== RTF1 (RNA polymerase-associated protein RTF1), Saccharomyces cerevisiae ==

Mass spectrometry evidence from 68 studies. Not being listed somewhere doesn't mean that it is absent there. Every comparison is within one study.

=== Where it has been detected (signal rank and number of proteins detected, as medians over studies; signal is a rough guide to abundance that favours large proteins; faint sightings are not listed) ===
cultured cells | no. 1400 of 3400 (62 studies, middle half 1100 to 1600)

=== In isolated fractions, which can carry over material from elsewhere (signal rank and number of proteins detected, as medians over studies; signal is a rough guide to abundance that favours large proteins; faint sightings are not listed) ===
cultured cells, chromatin | no. 550 of 4300 (2 studies, 470 to 620)
cultured cells, nucleus | no. 600 of 3400 (1 study)
cultured cells, crude membranes | no. 840 of 3500 (1 study)

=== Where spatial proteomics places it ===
nucleus | yeast cells

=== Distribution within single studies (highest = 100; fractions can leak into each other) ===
fractions of cultured cells: whole 100, crude membranes 73, ER membranes, Rtn1 immunoisolation 61, carbonate-washed membranes 36

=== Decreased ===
Saccharomyces cerevisiae chemostat cultures at dilution rate 0.2 per hour | nitrogen limitation (C/N 30) vs carbon limitation | 1.5× (n=2)
Saccharomyces cerevisiae chemostat cultures at dilution rate 0.2 per hour | nitrogen limitation (C/N 50) vs carbon limitation | 1.5× (n=2)
Saccharomyces cerevisiae cells | 42 °C for 60 min vs 25 °C, wild type | 2.3× (n=3)

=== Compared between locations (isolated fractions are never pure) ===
Saccharomyces cerevisiae cells expressing Elo3 bait grown in SCD complete medium | Elo3-isolated ER membranes vs whole cell lysate | 1.8× lower (n=3)
Saccharomyces cerevisiae cells expressing Rtn1 bait grown in SCD complete medium | Rtn1-isolated ER membranes vs whole cell lysate | 2.1× lower (n=3)

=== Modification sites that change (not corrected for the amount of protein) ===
S167 phosphorylation (P53064): Saccharomyces cerevisiae wild-type cells grown in synthetic dextrose complete medium | nitrogen starvation vs exponential growth, wild type | 1.9× lower (n=6)
S17 phosphorylation (P53064): Saccharomyces cerevisiae wild-type cells grown in synthetic dextrose complete medium | nitrogen starvation vs exponential growth, wild type | 1.8× lower (n=6)
S38 phosphorylation (P53064): Saccharomyces cerevisiae wild-type cells grown in synthetic dextrose complete medium | nitrogen starvation vs exponential growth, wild type | 1.8× lower (n=6)
S464 phosphorylation (P53064): Saccharomyces cerevisiae wild-type cells grown in synthetic dextrose complete medium | nitrogen starvation vs exponential growth, wild type | 1.9× lower (n=6)
S90 phosphorylation (P53064): Saccharomyces cerevisiae cells grown in SD medium | 8 days of starvation vs exponential growth, both untreated | quantified only in day 8 untreated (n=3)